CELE_Y48C3A.20 tRNA pseudouridine(55) synthase, Caenorhabditis elegans

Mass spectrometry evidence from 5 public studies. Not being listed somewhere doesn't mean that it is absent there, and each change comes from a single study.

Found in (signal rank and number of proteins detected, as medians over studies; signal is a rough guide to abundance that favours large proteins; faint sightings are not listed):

• young adult [#1600 of 5400 (1 study)]
• whole body [#2400 of 5100 (2 studies, 1200 to 3500)]
• whole animal [#3600 of 5500 (2 studies, 3100 to 4200)]

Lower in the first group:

• whole adult Caenorhabditis elegans worms fed E. coli HT115; adult day 12 vs adult day 2, both control RNAi: 3x (n=5)